== Usp6nl (USP6 N-terminal-like protein) in Rattus norvegicus [A0A8I6A486] ==

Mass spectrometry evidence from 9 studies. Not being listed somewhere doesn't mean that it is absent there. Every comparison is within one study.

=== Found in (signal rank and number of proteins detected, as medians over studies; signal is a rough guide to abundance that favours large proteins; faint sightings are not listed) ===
• bone marrow mesenchymal stromal cells — #1400 of 7300 (1 study)
• lung — #2700 of 7600 (2 studies, 2400 to 3000)
• cerebellum molecular layer — #2500 of 5100 (1 study)
• submandibular gland — #2900 of 4700 (1 study)
• glomerulus — #3400 of 6200 (1 study)
• cerebellar white matter — #3200 of 4900 (1 study)
• kidney — #4900 of 7600 (2 studies, 4500 to 5300)

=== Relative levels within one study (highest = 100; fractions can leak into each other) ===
• fractions of INS-1E cells: nucleus 100, membranes 16, whole 15, cytoplasm 8

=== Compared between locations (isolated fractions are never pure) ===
• Rattus norvegicus INS-1E cells; nucleus vs total lysate: 6.4-fold higher (n=3)
• Rattus norvegicus; lung vs kidney: 3.3-fold higher (n=4)